## Threonyl-tRNA synthetase (TARSL2), Gallus gallus

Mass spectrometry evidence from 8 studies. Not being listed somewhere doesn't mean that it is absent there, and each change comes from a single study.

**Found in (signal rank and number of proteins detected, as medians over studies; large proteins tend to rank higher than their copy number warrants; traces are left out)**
- brain — no. 1500 of 6300 (1 study)
- DT40 cells — no. 1500 of 5100 (2 studies, 1300 to 1600)
- chondrogenic micromass culture — no. 1700 of 5900 (1 study)
- liver — no. 2100 of 5300 (1 study)
- midbrain — no. 2500 of 5800 (1 study)
- bursa of Fabricius (Gallus gallus with Reticuloendotheliosis virus) — no. 2800 of 5600 (1 study)

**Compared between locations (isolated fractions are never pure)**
- Gallus gallus embryo cells | migrasomes (collagen) vs cell body | 1.3-fold lower (n=3)
- Gallus gallus embryo cells | migrasomes (trypsin) vs cell body | 1.4-fold lower (n=2)